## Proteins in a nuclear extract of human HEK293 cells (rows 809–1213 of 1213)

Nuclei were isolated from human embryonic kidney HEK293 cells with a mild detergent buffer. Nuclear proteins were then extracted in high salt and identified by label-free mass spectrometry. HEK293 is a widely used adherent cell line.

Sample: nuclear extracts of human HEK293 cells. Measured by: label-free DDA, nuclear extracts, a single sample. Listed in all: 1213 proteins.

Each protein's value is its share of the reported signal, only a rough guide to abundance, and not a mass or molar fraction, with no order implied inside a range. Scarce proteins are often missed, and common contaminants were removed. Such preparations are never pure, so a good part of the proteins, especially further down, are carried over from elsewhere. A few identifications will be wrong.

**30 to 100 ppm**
gene name,protein
ABCF1,ATP-binding cassette sub-family F member 1
ACAT2,"Acetyl-CoA acetyltransferase, cytosolic"
ACO2,"Aconitate hydratase, mitochondrial"
ACOT7,Cytosolic acyl coenzyme A thioester hydrolase
ACTN1,Alpha-actinin-1
AHCTF1,Protein ELYS
AIMP1,Aminoacyl tRNA synthase complex-interacting multifunctional protein 1
AIP,AH receptor-interacting protein
AK2,"Adenylate kinase 2, mitochondrial"
AP2M1,AP-2 complex subunit mu
AP2S1,AP-2 complex subunit sigma
APRT,Adenine phosphoribosyltransferase
ARHGDIA,Rho GDP-dissociation inhibitor 1
ATAD3A,ATPase family AAA domain-containing protein 3A
ATP5F1D,"ATP synthase F(1) complex subunit delta, mitochondrial"
BCAS2,Pre-mRNA-splicing factor SPF27
BCAT2,"Branched-chain-amino-acid aminotransferase, mitochondrial"
BCL11A,BCL11 transcription factor A
CAPZA2,F-actin-capping protein subunit alpha-2
CCDC86,Coiled-coil domain-containing protein 86
CDC42,Cell division control protein 42 homolog
CETN2,Centrin-2
CGGBP1,CGG triplet repeat-binding protein 1
CHAF1A,Chromatin assembly factor 1 subunit A
CHD8,Chromodomain-helicase-DNA-binding protein 8
CLIC1,Chloride intracellular channel protein 1
CNPY2,Protein canopy homolog 2
CPSF2,Cleavage and polyadenylation specificity factor subunit 2
CPSF3,Cleavage and polyadenylation specificity factor subunit 3
CTBP1,C-terminal-binding protein 1
CTR9,RNA polymerase-associated protein CTR9 homolog
CUL4A,Cullin-4A
DDX50,ATP-dependent RNA helicase DDX50
DHX16,Pre-mRNA-splicing factor ATP-dependent RNA helicase DHX16
DIAPH1,Protein diaphanous homolog 1
DIDO1,Death-inducer obliterator 1
DLAT,"Dihydrolipoyllysine-residue acetyltransferase component of pyruvate dehydrogenase complex, mitochondrial"
DNAAF10,Dynein axonemal assembly factor 10
DNAJC9,DnaJ homolog subfamily C member 9
DR1,Protein Dr1
DTX1,E3 ubiquitin-protein ligase DTX1
DUT,"Deoxyuridine 5'-triphosphate nucleotidohydrolase, mitochondrial"
DYNC1I2,Cytoplasmic dynein 1 intermediate chain 2
EIF3M,Eukaryotic translation initiation factor 3 subunit M
EIF4G1,Eukaryotic translation initiation factor 4 gamma 1
EPRS1,Bifunctional glutamate/proline--tRNA ligase
EVL,Ena/VASP-like protein
EXOSC1,Exosome complex component CSL4
EXOSC10,Exosome complex component 10
EXOSC5,Exosome complex component RRP46
EXOSC9,Exosome complex component RRP45
FAM98B,Protein FAM98B
GARS1,Glycine--tRNA ligase
GCSH,"Glycine cleavage system H protein, mitochondrial"
GGH,Gamma-glutamyl hydrolase
GTPBP4,GTP-binding protein 4
HDAC1,Histone deacetylase 1
HEXB,Beta-hexosaminidase subunit beta
HINT1,Adenosine 5'-monophosphoramidase HINT1
HINT2,Adenosine 5'-monophosphoramidase HINT2
HNRNPH2,Heterogeneous nuclear ribonucleoprotein H2
IARS1,"Isoleucine--tRNA ligase, cytoplasmic"
KDM1A,Lysine-specific histone demethylase 1A
KPNA3,Importin subunit alpha-4
KRR1,KRR1 small subunit processome component homolog
LANCL1,Glutathione S-transferase LANCL1
LAP3,Cytosol aminopeptidase
LEO1,RNA polymerase-associated protein LEO1
LIMA1,LIM domain and actin-binding protein 1
LRRC59,Leucine-rich repeat-containing protein 59
LSM4,U6 snRNA-associated Sm-like protein LSm4
MANF,Mesencephalic astrocyte-derived neurotrophic factor
MAT2A,S-adenosylmethionine synthase isoform type-2
MDH1,"Malate dehydrogenase, cytoplasmic"
MFAP1,Microfibrillar-associated protein 1
MORF4L2,Mortality factor 4-like protein 2
MPHOSPH8,M-phase phosphoprotein 8
MRGBP,MRG/MORF4L-binding protein
MRPL40,Large ribosomal subunit protein mL40
MTDH,Protein LYRIC
NAPA,Alpha-soluble NSF attachment protein
NCBP2,Nuclear cap-binding protein subunit 2
NCOA5,Nuclear receptor coactivator 5
NFU1,"NFU1 iron-sulfur cluster scaffold homolog, mitochondrial"
NKAPD1,Uncharacterized protein NKAPD1
NUDC,Nuclear migration protein nudC
NUDT5,ADP-sugar pyrophosphatase
PABPC4,Polyadenylate-binding protein 4
PAF1,RNA polymerase II-associated factor 1 homolog
PBRM1,Protein polybromo-1
PCF11,Pre-mRNA cleavage complex 2 protein Pcf11
PCLAF,PCNA-associated factor
PHF2,Lysine-specific demethylase PHF2
PLAA,Phospholipase A-2-activating protein
PMPCA,Mitochondrial-processing peptidase subunit alpha
PNP,Purine nucleoside phosphorylase
POGZ,Pogo transposable element with ZNF domain
POLB,DNA polymerase beta
POLR1A,DNA-directed RNA polymerase I subunit RPA1
POLR1C,DNA-directed RNA polymerases I and III subunit RPAC1
POLR2A,DNA-directed RNA polymerase II subunit RPB1
POLR2E,"DNA-directed RNA polymerases I, II, and III subunit RPABC1"
PPM1G,Protein phosphatase 1G
PPP1R7,Protein phosphatase 1 regulatory subunit 7
PPP2R2A,Serine/threonine-protein phosphatase 2A 55 kDa regulatory subunit B alpha isoform
PRDX5,"Peroxiredoxin-5, mitochondrial"
PRDX6,Peroxiredoxin-6
PRRC2C,Protein PRRC2C
PSAT1,Phosphoserine aminotransferase
PSMB9,Proteasome subunit beta type-9
PSMC3,26S proteasome regulatory subunit 6A
PSMC6,26S proteasome regulatory subunit 10B
PSMD13,26S proteasome non-ATPase regulatory subunit 13
PSMD14,26S proteasome non-ATPase regulatory subunit 14
PSME2,Proteasome activator complex subunit 2
PSME3,Proteasome activator complex subunit 3
PURA,Transcriptional activator protein Pur-alpha
RAD21,Double-strand-break repair protein rad21 homolog
RBM26,RNA-binding protein 26
RBM33,RNA-binding protein 33
RIOX2,Ribosomal oxygenase 2
RNMT,mRNA cap guanine-N(7) methyltransferase
RPL13,Large ribosomal subunit protein eL13
RPL19,Large ribosomal subunit protein eL19
RPL3,Large ribosomal subunit protein uL3
RPL35,Large ribosomal subunit protein uL29
RPL38,Large ribosomal subunit protein eL38
RPL7A,Large ribosomal subunit protein eL8
RPN1,Dolichyl-diphosphooligosaccharide--protein glycosyltransferase subunit 1
RPP30,Ribonuclease P protein subunit p30
RPS24,Small ribosomal subunit protein eS24
RPS26/RPS26P11,Small ribosomal subunit protein eS26
RPS8,Small ribosomal subunit protein eS8
RTRAF,"RNA transcription, translation and transport factor protein"
SARS1,"Serine--tRNA ligase, cytoplasmic"
SEC23B,Protein transport protein Sec23B
SERPINH1,Serpin H1
SH2D1A,SH2 domain-containing protein 1A
SIN3A,Paired amphipathic helix protein Sin3a
SKIC8,Superkiller complex protein 8
SLC25A3,Solute carrier family 25 member 3
SLIRP,"SRA stem-loop-interacting RNA-binding protein, mitochondrial"
SMARCB1,SWI/SNF-related matrix-associated actin-dependent regulator of chromatin subfamily B member 1
SMCHD1,Structural maintenance of chromosomes flexible hinge domain-containing protein 1
SNIP1,Smad nuclear-interacting protein 1
SNW1,SNW domain-containing protein 1
SOD1,Superoxide dismutase [Cu-Zn]
SPOUT1,28S rRNA (uridine-N(3))-methyltransferase
SPTY2D1,Protein SPT2 homolog
SSR4,Translocon-associated protein subunit delta
STAG2,Cohesin subunit SA-2
SUCLG2,"Succinate--CoA ligase [GDP-forming] subunit beta, mitochondrial"
SUPT6H,Transcription elongation factor SPT6
TAGLN2,Transgelin-2
TARDBP,TAR DNA-binding protein 43
TARS1,"Threonine--tRNA ligase 1, cytoplasmic"
TCEA1,Transcription elongation factor A protein 1
THBS1,Thrombospondin-1
THOC3,THO complex subunit 3
TRIR,Telomerase RNA component interacting RNase
TRMT112,Multifunctional methyltransferase subunit TRM112-like protein
TSPYL5,Testis-specific Y-encoded-like protein 5
UBE2L5/UBE2L3,Ubiquitin-conjugating enzyme E2 L5
UTP4,U3 small nucleolar RNA-associated protein 4 homolog
WASF2/WASF3,Actin-binding protein WASF2
WDR12,Ribosome biogenesis protein WDR12
WDR3,WD repeat-containing protein 3
WDR48,WD repeat-containing protein 48
WDR77,Methylosome protein WDR77
WDR82,WD repeat-containing protein 82
YBX3,Y-box-binding protein 3
ZCRB1,Zinc finger CCHC-type and RNA-binding motif-containing protein 1
ZMAT2,Zinc finger matrin-type protein 2
ZNF148,Zinc finger protein 148
ZNF787,Zinc finger protein 787

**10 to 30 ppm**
gene,protein name
AAR2,Protein AAR2 homolog
ABI1,Abl interactor 1
ACTR1A,Alpha-centractin
AIFM1,"Apoptosis-inducing factor 1, mitochondrial"
APTX,Aprataxin
ARCN1,Coatomer subunit delta
ARF1/ARF3/ARF5/…,ADP-ribosylation factor 1
ARHGEF2,Rho guanine nucleotide exchange factor 2
ARPC1A,Actin-related protein 2/3 complex subunit 1A
ARPC3,Actin-related protein 2/3 complex subunit 3
ARPC5,Actin-related protein 2/3 complex subunit 5
ATP5F1C,"ATP synthase F(1) complex subunit gamma, mitochondrial"
ATP6V1A,V-type proton ATPase catalytic subunit A
ATXN10,Ataxin-10
BCL7A,B-cell CLL/lymphoma 7 protein family member A
BRD1,Bromodomain-containing protein 1
BUD13,BUD13 homolog
BUD31,Protein BUD31 homolog
CAMK2G/CAMK2B/CAMK2A/…,Calcium/calmodulin-dependent protein kinase type II subunit gamma
CCAR1,Cell division cycle and apoptosis regulator protein 1
CCNB1,G2/mitotic-specific cyclin-B1
CCNL1,Cyclin-L1
CDKN2AIP,CDKN2A-interacting protein
CDV3,Protein CDV3 homolog
CHTOP,Chromatin target of PRMT1 protein
COPB1,Coatomer subunit beta
COPG1,Coatomer subunit gamma-1
COTL1,Coactosin-like protein
COX5A,"Cytochrome c oxidase subunit 5A, mitochondrial"
CPNE1,Copine-1
CPOX,"Oxygen-dependent coproporphyrinogen-III oxidase, mitochondrial"
CSDE1,Cold shock domain-containing protein E1
CUL1,Cullin-1
DDOST,Dolichyl-diphosphooligosaccharide--protein glycosyltransferase 48 kDa subunit
DIMT1,Dimethyladenosine transferase
DIS3,Exosome complex exonuclease RRP44
DMAP1,DNA methyltransferase 1-associated protein 1
DNAJC21,DnaJ homolog subfamily C member 21
DYNLL1/DYNLL2,"Dynein light chain 1, cytoplasmic"
ECHS1,"Enoyl-CoA hydratase, mitochondrial"
EIF4E,Eukaryotic translation initiation factor 4E
EIF5,Eukaryotic translation initiation factor 5
ELOB,Elongin-B
EPB41L2,Band 4.1-like protein 2
EXOSC6,Exosome complex component MTR3
FXN,"Frataxin, mitochondrial"
GATAD2A,Transcriptional repressor p66-alpha
GATAD2B,Transcriptional repressor p66-beta
GLOD4,Glyoxalase domain-containing protein 4
GMPS,GMP synthase [glutamine-hydrolyzing]
GNAI2,Guanine nucleotide-binding protein G(i) subunit alpha-2
GSPT1,Eukaryotic peptide chain release factor GTP-binding subunit ERF3A
GTF3C4,General transcription factor 3C polypeptide 4
HADHA,"Trifunctional enzyme subunit alpha, mitochondrial"
HPRT1,Hypoxanthine-guanine phosphoribosyltransferase
HSPH1,Heat shock protein 105 kDa
IKZF2,Zinc finger protein Helios
INTS3,Integrator complex subunit 3
INTS7,Integrator complex subunit 7
IPO5,Importin-5
IPO7,Importin-7
IRF2,Interferon regulatory factor 2
ISOC1,Isochorismatase domain-containing protein 1
IWS1,Protein IWS1 homolog
KPNA4,Importin subunit alpha-3
LACTB,"Serine beta-lactamase-like protein LACTB, mitochondrial"
LMNB1,Lamin-B1
LRRFIP1,Leucine-rich repeat flightless-interacting protein 1
LSM14B,Protein LSM14 homolog B
LSM3,U6 snRNA-associated Sm-like protein LSm3
LSM5,U6 snRNA-associated Sm-like protein LSm5
LSM6,U6 snRNA-associated Sm-like protein LSm6
LUC7L,Putative RNA-binding protein Luc7-like 1
MAP1LC3B/MAP1LC3B2,Microtubule-associated protein 1 light chain 3 beta
MAP4K4,Mitogen-activated protein kinase kinase kinase kinase 4
MAPK1/MAPK3/MAPK4/…,Mitogen-activated protein kinase 1
MARCKSL1,MARCKS-related protein
MEAF6,Chromatin modification-related protein MEAF6
MEF2C/MEF2A/MEF2D,Myocyte-specific enhancer factor 2C
METAP2,Methionine aminopeptidase 2
MLLT1,Protein ENL
MPG,DNA-3-methyladenine glycosylase
MPHOSPH6,M-phase phosphoprotein 6
MRPL46,Large ribosomal subunit protein mL46
MRPS11,Small ribosomal subunit protein uS11m
MRPS34,Small ribosomal subunit protein mS34
MT-CO2,Cytochrome c oxidase subunit 2
MTF2,Metal-response element-binding transcription factor 2
NAA15,"N-alpha-acetyltransferase 15, NatA auxiliary subunit"
NCKAP1L,Nck-associated protein 1-like
NCSTN,Nicastrin
NDUFV2,"NADH dehydrogenase [ubiquinone] flavoprotein 2, mitochondrial"
NFIX,Nuclear factor 1 X-type
NUCB2,Nucleobindin-2
NUTF2,Nuclear transport factor 2
NXT1,NTF2-related export protein 1
PCBP1,Poly(rC)-binding protein 1
PCID2,PCI domain-containing protein 2
PCMT1,Protein-L-isoaspartate(D-aspartate) O-methyltransferase
PDLIM1,PDZ and LIM domain protein 1
PHF3,PHD finger protein 3
PHF8,Histone lysine demethylase PHF8
PIN4,Peptidyl-prolyl cis-trans isomerase NIMA-interacting 4
PINX1,PIN2/TERF1-interacting telomerase inhibitor 1
PML,Protein PML
POLR2C,DNA-directed RNA polymerase II subunit RPB3
PPAN,Suppressor of SWI4 1 homolog
PPIL4,Peptidyl-prolyl cis-trans isomerase-like 4
PRPF38A,Pre-mRNA-splicing factor 38A
PRRC2A,Protein PRRC2A
PSMB10,Proteasome subunit beta type-10
PSMD6,26S proteasome non-ATPase regulatory subunit 6
PSMD8,26S proteasome non-ATPase regulatory subunit 8
PSME1,Proteasome activator complex subunit 1
PSMG1,Proteasome assembly chaperone 1
QARS1,Glutamine--tRNA ligase
RAB6A/RAB6B,Ras-related protein Rab-6A
RANGAP1,Ran GTPase-activating protein 1
RAP1B/RAP1A/RAP1BL,Ras-related protein Rap-1b
RARS1,"Arginine--tRNA ligase, cytoplasmic"
RBBP5,Retinoblastoma-binding protein 5
RBM12B,RNA-binding protein 12B
RBM6,RNA-binding protein 6
RCL1,RNA 3'-terminal phosphate cyclase-like protein
REXO4,RNA exonuclease 4
RFC3,Replication factor C subunit 3
RNASEH2C,Ribonuclease H2 subunit C
RPL14,Large ribosomal subunit protein eL14
RPL21,Large ribosomal subunit protein eL21
RPL24,Large ribosomal subunit protein eL24
RRP15,RRP15-like protein
RRP7A,Ribosomal RNA-processing protein 7 homolog A
RSL24D1,Probable ribosome biogenesis protein RLP24
RYBP,RING1 and YY1-binding protein
SCAF4,SR-related and CTD-associated factor 4
SCAI,Protein SCAI
SDHA,"Succinate dehydrogenase [ubiquinone] flavoprotein subunit, mitochondrial"
SEC24B,Protein transport protein Sec24B
SEPHS1,"Selenide, water dikinase 1"
SEPTIN2,Septin-2
SEPTIN7,Septin-7
SEPTIN9,Septin-9
SF3B6,Splicing factor 3B subunit 6
SIRT6,NAD-dependent protein deacylase sirtuin-6
SLC3A2,Amino acid transporter heavy chain SLC3A2
SMARCD2,SWI/SNF-related matrix-associated actin-dependent regulator of chromatin subfamily D member 2
SORD,Sorbitol dehydrogenase
SP1,Transcription factor Sp1
SRFBP1,Serum response factor-binding protein 1
SRI,Sorcin
SRP68,Signal recognition particle subunit SRP68
SRP72,Signal recognition particle subunit SRP72
STAU1,Double-stranded RNA-binding protein Staufen homolog 1
STRN,Striatin
SUMF2,Inactive C-alpha-formylglycine-generating enzyme 2
SYF2,Pre-mRNA-splicing factor SYF2
TAF6,Transcription initiation factor TFIID subunit 6
TFRC,Transferrin receptor protein 1
TLN1,Talin-1
TOMM40,Mitochondrial import receptor subunit TOM40 homolog
TPT1,Translationally-controlled tumor protein
TRIM26,Tripartite motif-containing protein 26
TRIP12,E3 ubiquitin-protein ligase TRIP12
TSN,Translin
TXNL4A,Thioredoxin-like protein 4A
UBE2A,Ubiquitin-conjugating enzyme E2 A
UBE2I,SUMO-conjugating enzyme UBC9
UBE2V1,Ubiquitin-conjugating enzyme E2 variant 1
UNG,Uracil-DNA glycosylase
UPF1,Regulator of nonsense transcripts 1
UPF3B,Regulator of nonsense transcripts 3B
UTP25,U3 small nucleolar RNA-associated protein 25 homolog
VIRMA,Protein virilizer homolog
WARS1,"Tryptophan--tRNA ligase, cytoplasmic"
WDR43,WD repeat-containing protein 43
WDR89,WD repeat-containing protein 89
YEATS4,YEATS domain-containing protein 4
ZC3H18,Zinc finger CCCH domain-containing protein 18
ZCCHC8,Zinc finger CCHC domain-containing protein 8
ZNF22,Zinc finger protein 22
ZNF830,Zinc finger protein 830

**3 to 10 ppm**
gene,name
AKR1B1/AKR1B15,Aldo-keto reductase family 1 member B1
ANAPC4,Anaphase-promoting complex subunit 4
AP2A1,AP-2 complex subunit alpha-1
CDK7,Cyclin-dependent kinase 7
CWC22,Pre-mRNA-splicing factor CWC22 homolog
DDX55,ATP-dependent RNA helicase DDX55
DHX37,Probable ATP-dependent RNA helicase DHX37
DHX40,Probable ATP-dependent RNA helicase DHX40
DHX8,ATP-dependent RNA helicase DHX8
DNAJC10,DnaJ homolog subfamily C member 10
DTD1,D-aminoacyl-tRNA deacylase 1
ESD,S-formylglutathione hydrolase
ESYT1,Extended synaptotagmin-1
FMR1,Fragile X messenger ribonucleoprotein 1
GORASP2,Golgi reassembly-stacking protein 2
GTF2H4,General transcription factor IIH subunit 4
HMGXB4,HMG domain-containing protein 4
HPF1,Histone PARylation factor 1
IGF2BP3,Insulin-like growth factor 2 mRNA-binding protein 3
ILKAP,Integrin-linked kinase-associated serine/threonine phosphatase 2C
INTS9,Integrator complex subunit 9
KAT7,Histone acetyltransferase KAT7
KRT19,"Keratin, type I cytoskeletal 19"
LMAN1,Protein ERGIC-53
LRWD1,Leucine-rich repeat and WD repeat-containing protein 1
MARS1,"Methionine--tRNA ligase, cytoplasmic"
MAX,Protein max
MOGS,Mannosyl-oligosaccharide glucosidase
NCBP3,Nuclear cap-binding protein subunit 3
NHERF1,Na(+)/H(+) exchange regulatory cofactor NHE-RF1
NIFK,MKI67 FHA domain-interacting nucleolar phosphoprotein
NT5DC2,5'-nucleotidase domain-containing protein 2
PHGDH,D-3-phosphoglycerate dehydrogenase
PSMD12,26S proteasome non-ATPase regulatory subunit 12
RBM7,RNA-binding protein 7
RPS27,Small ribosomal subunit protein eS27
SPEN,Msx2-interacting protein
SREK1,Splicing regulatory glutamine/lysine-rich protein 1
TAF3,Transcription initiation factor TFIID subunit 3
TMOD3,Tropomodulin-3
TRMT1L,tRNA (guanine(27)-N(2))-dimethyltransferase
TRMT6,tRNA (adenine(58)-N(1))-methyltransferase non-catalytic subunit TRM6
TRMT61A,tRNA (adenine(58)-N(1))-methyltransferase catalytic subunit TRMT61A
TSR1,Pre-rRNA-processing protein TSR1 homolog
UBE2NL/UBE2N,Putative ubiquitin-conjugating enzyme E2 N-like
VPS29,Vacuolar protein sorting-associated protein 29
VPS35,Vacuolar protein sorting-associated protein 35
XPNPEP3,Xaa-Pro aminopeptidase 3

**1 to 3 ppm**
gene name,protein name
GTF2H1,General transcription factor IIH subunit 1